**lrrc59 (Leucine-rich repeat-containing protein 59), Danio rerio**

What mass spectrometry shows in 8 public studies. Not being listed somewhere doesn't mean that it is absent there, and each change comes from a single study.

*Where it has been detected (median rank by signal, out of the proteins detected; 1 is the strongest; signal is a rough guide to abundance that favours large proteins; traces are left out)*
- liver  #600 of 5200 (1 study)
- retina  #500 of 1300 (1 study)
- PAC2 cells  #1500 of 6400 (1 study)
- embryo  #1500 of 5700 (2 studies, 710 to 2200)
- sperm  #2100 of 4700 (1 study)
- larva  #3300 of 6000 (1 study)
- larval trunk  #3400 of 5700 (1 study)